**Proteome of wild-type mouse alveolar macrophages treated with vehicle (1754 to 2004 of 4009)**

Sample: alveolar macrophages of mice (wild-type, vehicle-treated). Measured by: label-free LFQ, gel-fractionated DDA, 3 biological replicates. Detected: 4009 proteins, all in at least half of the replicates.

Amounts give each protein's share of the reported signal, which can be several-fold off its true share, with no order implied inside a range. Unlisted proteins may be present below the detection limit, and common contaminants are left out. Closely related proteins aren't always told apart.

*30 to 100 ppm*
Abcb7 Iron-sulfur clusters transporter ABCB7, mitochondrial
Acap2 Arf-GAP with coiled-coil, ANK repeat and PH domain-containing protein 2
Adpgk ADP-dependent glucokinase
Aldh4a1 Delta-1-pyrroline-5-carboxylate dehydrogenase, mitochondrial
Ap1g2 AP-1 complex subunit gamma-like 2
Arf2 ADP-ribosylation factor 2
Arg1 Arginase-1
Bpifa1 BPI fold-containing family A member 1
Brox BRO1 domain-containing protein BROX
Ccdc47 PAT complex subunit CCDC47
Chordc1 Cysteine and histidine-rich domain-containing protein 1
Clptm1 Putative lipid scramblase CLPTM1
Crat Carnitine O-acetyltransferase
Creg1 Protein CREG1
Cul3 Cullin-3
Czib CXXC motif containing zinc binding protein
Dennd4b DENN domain-containing protein 4B
Dock4 Dedicator of cytokinesis protein 4
Drg1 Developmentally-regulated GTP-binding protein 1
Eif4a2 Eukaryotic initiation factor 4A-II
Eps15 Epidermal growth factor receptor substrate 15
Exoc1 Exocyst complex component 1
Fam162a Protein FAM162A
Fam50a Protein FAM50A
Far1 Fatty acyl-CoA reductase 1
Gbp2 Guanylate-binding protein 2
Git2 ARF GTPase-activating protein GIT2
Gtpbp1 GTP-binding protein 1
H2-DMb1 Class II histocompatibility antigen, M beta 1 chain
Hnrnph1 Heterogeneous nuclear ribonucleoprotein H
Hsdl1 Inactive hydroxysteroid dehydrogenase-like protein 1
Hypk Huntingtin-interacting protein K
Lilrb4a Leukocyte immunoglobulin-like receptor subfamily B member 4A
Magt1 Dolichyl-diphosphooligosaccharide--protein glycosyltransferase subunit MAGT1
Man2c1 Alpha-mannosidase 2C1
Mtnd1 NADH-ubiquinone oxidoreductase chain 1
Mtx2 Metaxin-2
Ndufs5 NADH dehydrogenase [ubiquinone] iron-sulfur protein 5
Nek9 Serine/threonine-protein kinase Nek9
Nf1 Neurofibromin
Npepl1 Probable aminopeptidase NPEPL1
Nsmaf Protein FAN
Nub1 NEDD8 ultimate buster 1
Nucb1 Nucleobindin-1
Nudt2 Bis(5'-nucleosyl)-tetraphosphatase [asymmetrical]
Osbpl9 Oxysterol-binding protein-related protein 9
Papss1 Bifunctional 3'-phosphoadenosine 5'-phosphosulfate synthase 1
Pccb Propionyl-CoA carboxylase beta chain, mitochondrial
Pfdn2 Prefoldin subunit 2
Pgp Glycerol-3-phosphate phosphatase
Pip4k2c Phosphatidylinositol 5-phosphate 4-kinase type-2 gamma
Plin2 Perilipin-2
Pnpt1 Polyribonucleotide nucleotidyltransferase 1, mitochondrial
Ppp1cc Serine/threonine-protein phosphatase PP1-gamma catalytic subunit
Ppp1r18 Phostensin
Ptpn9 Tyrosine-protein phosphatase non-receptor type 9
Rab3gap2 Rab3 GTPase-activating protein non-catalytic subunit
Rplp1 Large ribosomal subunit protein P1
Samm50 Sorting and assembly machinery component 50 homolog
Sephs1 Selenide, water dikinase 1
Sf3b6 Splicing factor 3B subunit 6
Sfxn1 Sideroflexin-1
Sh3gl1 Endophilin-A2
Snapin SNARE-associated protein Snapin
Snrpb2 U2 small nuclear ribonucleoprotein B''
Snx17 Sorting nexin-17
Sptlc1 Serine palmitoyltransferase 1
Srsf10 Serine/arginine-rich splicing factor 10
Srsf6 Serine/arginine-rich splicing factor 6
Srxn1 Sulfiredoxin-1
Stk4 Serine/threonine-protein kinase 4
Tlr7 Toll-like receptor 7
Tmed4 Transmembrane emp24 domain-containing protein 4
Tmem214 Transmembrane protein 214
Tomm40 Mitochondrial import receptor subunit TOM40 homolog
Tradd Tumor necrosis factor receptor type 1-associated DEATH domain protein
Uqcr10 Cytochrome b-c1 complex subunit 9
Usp39 Ubiquitin carboxyl-terminal hydrolase 39
Vma22 Vacuolar ATPase assembly protein VMA22
Xpo7 Exportin-7

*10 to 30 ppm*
Abcf2 ATP-binding cassette sub-family F member 2
Abhd5 1-acylglycerol-3-phosphate O-acyltransferase ABHD5
Acat2 Acetyl-CoA acetyltransferase, cytosolic
Actc1/Actg2/Acta2 Actin, alpha cardiac muscle 1
Actr10 Actin-related protein 10
Adam10 Disintegrin and metalloproteinase domain-containing protein 10
Afg3l2 Mitochondrial inner membrane m-AAA protease component AFG3L2
Ago2 Protein argonaute-2
Agpat4 1-acyl-sn-glycerol-3-phosphate acyltransferase delta
Aldh16a1 Aldehyde dehydrogenase family 16 member A1
Anapc5 Anaphase-promoting complex subunit 5
Appl1 DCC-interacting protein 13-alpha
Arap2 Arf-GAP with Rho-GAP domain, ANK repeat and PH domain-containing protein 2
Arfgef1 Brefeldin A-inhibited guanine nucleotide-exchange protein 1
Arrb2 Beta-arrestin-2
Arsb Arylsulfatase B
Asap1 Arf-GAP with SH3 domain, ANK repeat and PH domain-containing protein 1
Atad3a ATPase family AAA domain-containing protein 3A
Atxn2l Ataxin-2-like protein
Ca4 Carbonic anhydrase 4
Caps2 Calcyphosin-2
Cbl E3 ubiquitin-protein ligase CBL
Cbr4 3-oxoacyl-[acyl-carrier-protein] reductase
Ccar2 Cell cycle and apoptosis regulator protein 2
Cdc5l Cell division cycle 5-like protein
Cenpv Centromere protein V
Cert1 Ceramide transfer protein
Ces2c Acylcarnitine hydrolase
Cfh Complement factor H
Chm Rab proteins geranylgeranyltransferase component A 1
Cops3 COP9 signalosome complex subunit 3
Cops8 COP9 signalosome complex subunit 8
Cpne5 Copine-5
Csnk2b Casein kinase II subunit beta
Cyb561a3 Lysosomal membrane ascorbate-dependent ferrireductase CYB561A3
Dbt Lipoamide acyltransferase component of branched-chain alpha-keto acid dehydrogenase complex, mitochondrial
Ddx19a ATP-dependent RNA helicase DDX19A
Dglucy D-glutamate cyclase, mitochondrial
Dhcr7 7-dehydrocholesterol reductase
Dkc1 H/ACA ribonucleoprotein complex subunit DKC1
Dnajc3 DnaJ homolog subfamily C member 3
Dnm3 Dynamin-3
Dpp9 Dipeptidyl peptidase 9
Dst Dystonin
Dynlt1 Dynein light chain Tctex-type 1
Eef1e1 Eukaryotic translation elongation factor 1 epsilon-1
Ehhadh Peroxisomal bifunctional enzyme
Emc4 ER membrane protein complex subunit 4
Exoc5 Exocyst complex component 5
Exoc8 Exocyst complex component 8
Exosc2 Exosome complex component RRP4
Fam98b Protein FAM98B
Fes Tyrosine-protein kinase Fes/Fps
Fnbp1l Formin-binding protein 1-like
Fpr2 Formyl peptide receptor 2
Fry Protein furry homolog
G3bp2 Ras GTPase-activating protein-binding protein 2
Galm Galactose mutarotase
Gclm Glutamate--cysteine ligase regulatory subunit
Gps1 COP9 signalosome complex subunit 1
Gripap1 GRIP1-associated protein 1
Hectd1 E3 ubiquitin-protein ligase HECTD1
Hmgcr 3-hydroxy-3-methylglutaryl-coenzyme A reductase
Hsdl2 Hydroxysteroid dehydrogenase-like protein 2
Icam1 Intercellular adhesion molecule 1
Igf2bp2 Insulin-like growth factor 2 mRNA-binding protein 2
Ilk Scaffold protein ILK
Iscu Iron-sulfur cluster assembly enzyme ISCU
Ist1 IST1 homolog
Kif1b Kinesin-like protein KIF1B
Kng1 Kininogen-1
Lamtor4 Ragulator complex protein LAMTOR4
Lman1 Protein ERGIC-53
Lpxn Leupaxin
Lsm2 U6 snRNA-associated Sm-like protein LSm2
Mark2 Serine/threonine-protein kinase MARK2
Mbnl1 Muscleblind-like protein 1
Mien1 Migration and invasion enhancer 1
Mon2 Protein MON2 homolog
Mrps23 Small ribosomal subunit protein mS23
Mtmr7 Phosphatidylinositol-3-phosphate phosphatase MTMR7
Naa25 N-alpha-acetyltransferase 25, NatB auxiliary subunit
Ncln BOS complex subunit NCLN
Ndufa5 NADH dehydrogenase [ubiquinone] 1 alpha subcomplex subunit 5
Ndufb3 NADH dehydrogenase [ubiquinone] 1 beta subcomplex subunit 3
Ndufs8 NADH dehydrogenase [ubiquinone] iron-sulfur protein 8, mitochondrial
Necap2 Adaptin ear-binding coat-associated protein 2
Nhlrc3 NHL repeat-containing protein 3
Nrbp1 Nuclear receptor-binding protein
Ntpcr Cancer-related nucleoside-triphosphatase homolog
Nucks1 Nuclear ubiquitous casein and cyclin-dependent kinase substrate 1
Nudt5 ADP-sugar pyrophosphatase
Nup160 Nuclear pore complex protein Nup160
Nup98 Nuclear pore complex protein Nup98-Nup96
Ociad1 OCIA domain-containing protein 1
Pafah1b3 Platelet-activating factor acetylhydrolase IB subunit alpha1
Pdap1 28 kDa heat- and acid-stable phosphoprotein
Pdcd11 Protein RRP5 homolog
Pdcd5 Programmed cell death protein 5
Pds5b Sister chromatid cohesion protein PDS5 homolog B
Pfdn5 Prefoldin subunit 5
Pgm2l1 Glucose 1,6-bisphosphate synthase
Pgm3 Phosphoacetylglucosamine mutase
Pik3cg Phosphatidylinositol 4,5-bisphosphate 3-kinase catalytic subunit gamma isoform
Pik3r4 Phosphoinositide 3-kinase regulatory subunit 4
Pin4 Peptidyl-prolyl cis-trans isomerase NIMA-interacting 4
Pitpnm1 Membrane-associated phosphatidylinositol transfer protein 1
Plec Plectin
Pmpca Mitochondrial-processing peptidase subunit alpha
Pmpcb Mitochondrial-processing peptidase subunit beta
Ppa1 Inorganic pyrophosphatase
Ppp1r9b Neurabin-2
Ppp2r1b Serine/threonine-protein phosphatase 2A 65 kDa regulatory subunit A beta isoform
Ppp6r3 Serine/threonine-protein phosphatase 6 regulatory subunit 3
Prkacb cAMP-dependent protein kinase catalytic subunit beta
Prps1 Ribose-phosphate pyrophosphokinase 1
Psat1 Phosphoserine aminotransferase
Pxmp4 Peroxisomal membrane protein 4
Q91V76 Ester hydrolase C11orf54 homolog
Rab19 Ras-related protein Rab-19
Rab3d Ras-related protein Rab-3D
Rdh11 Retinol dehydrogenase 11
Rex1bd Required for excision 1-B domain-containing protein
Rhot1 Mitochondrial Rho GTPase 1
Rpl37a Large ribosomal subunit protein eL43
Rsl1d1 Ribosomal L1 domain-containing protein 1
Rufy1 RUN and FYVE domain-containing protein 1
Sart1 U4/U6.U5 tri-snRNP-associated protein 1
Sdhc Succinate dehydrogenase cytochrome b560 subunit, mitochondrial
Sec63 Translocation protein SEC63 homolog
Selenot Thioredoxin reductase-like selenoprotein T
Serpinc1 Antithrombin-III
Sipa1 Signal-induced proliferation-associated protein 1
Slc15a4 Solute carrier family 15 member 4
Slc7a11 Cystine/glutamate transporter
Smpdl3b Acid sphingomyelinase-like phosphodiesterase 3b
Spryd7 SPRY domain-containing protein 7
Srm Spermidine synthase
Srsf5 Serine/arginine-rich splicing factor 5
Ssbp1 Single-stranded DNA-binding protein, mitochondrial
Ssr3 Translocon-associated protein subunit gamma
Stard5 StAR-related lipid transfer protein 5
Sun1 SUN domain-containing protein 1
Sympk Symplekin
Taok3 Serine/threonine-protein kinase TAO3
Tap1 Antigen peptide transporter 1
Tbk1 Serine/threonine-protein kinase TBK1
Timm23 Mitochondrial import inner membrane translocase subunit Tim23
Tmem165 Putative divalent cation/proton antiporter TMEM165
Tmx1 Thioredoxin-related transmembrane protein 1
Tmx4 Thioredoxin-related transmembrane protein 4
Tnfaip8 Tumor necrosis factor alpha-induced protein 8
Tor1b Torsin-1B
Ttll12 Tubulin--tyrosine ligase-like protein 12
Uba5 Ubiquitin-like modifier-activating enzyme 5
Ubap2l Ubiquitin-associated protein 2-like
Ubash3b Ubiquitin-associated and SH3 domain-containing protein B
Ube2v1 Ubiquitin-conjugating enzyme E2 variant 1
Ube3a Ubiquitin-protein ligase E3A
Ubl4a Ubiquitin-like protein 4A
Ubxn1 UBX domain-containing protein 1
Uchl5 Ubiquitin carboxyl-terminal hydrolase isozyme L5
Usp15 Ubiquitin carboxyl-terminal hydrolase 15
Usp8 Ubiquitin carboxyl-terminal hydrolase 8
Vav2 Guanine nucleotide exchange factor VAV2
Vps28 Vacuolar protein sorting-associated protein 28 homolog
Vps45 Vacuolar protein sorting-associated protein 45
Vps50 Syndetin
Vps53 Vacuolar protein sorting-associated protein 53 homolog
Wdr11 WD repeat-containing protein 11
Zbtb8os Protein archease